Midn – Midnolin in Mus musculus

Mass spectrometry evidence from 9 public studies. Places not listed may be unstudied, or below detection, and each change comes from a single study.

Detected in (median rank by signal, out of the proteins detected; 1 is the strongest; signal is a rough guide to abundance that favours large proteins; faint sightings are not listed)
* embryonic stem cells; no. 3800 of 6400 (1 study)
* NIH-3T3 cells; no. 3900 of 6800 (1 study)
* kidney; no. 4400 of 6800 (1 study)

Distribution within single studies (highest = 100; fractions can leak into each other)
* fractions of neural stem cells: cytosol 100, whole 57, nucleus 28

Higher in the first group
* CD3/CD28 activation for 24 h vs non-stimulated, empty vector [primary CD4+ T cells from mice transduced with an empty vector]: 1.7-fold (n=4)
* CD3/CD28 activation for 48 h vs non-stimulated, empty vector [primary CD4+ T cells from mice transduced with an empty vector]: 2-fold (n=4)
* CD3/CD28 stimulation for 48 h vs not stimulated, Foxk1 knockout [CD8+ T cells from wild-type mice]: 2.2-fold (n=4)
* day 3 vs day 0 of reprogramming, CYLD-deficient [mouse embryonic fibroblasts and early iPSC colonies during reprogramming with Yamanaka factors]: 1.7-fold (n=3)
* 6-AN/Cys@ZIF-8 (24 h) vs untreated [mouse Hepa1-6 hepatoma cells]: 1.6-fold (n=4)
* 10% vs 1% fetal calf serum (48 h) [mouse NIH 3T3 fibroblasts]: 20-fold (n=3)

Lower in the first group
* Myc knockout vs control [splenic follicular B cells from mice, sorted and activated in culture with anti-IgM and IL-4 for 24 h]: 1.8-fold (n=3)
* CYLD-deficient vs wild-type, day 3 of reprogramming [mouse embryonic fibroblasts and early iPSC colonies during reprogramming with Yamanaka factors]: 1.6-fold (n=3)

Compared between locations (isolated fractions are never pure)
* nucleus vs cytosol [mouse neural stem cells]: 3.6-fold lower (n=4)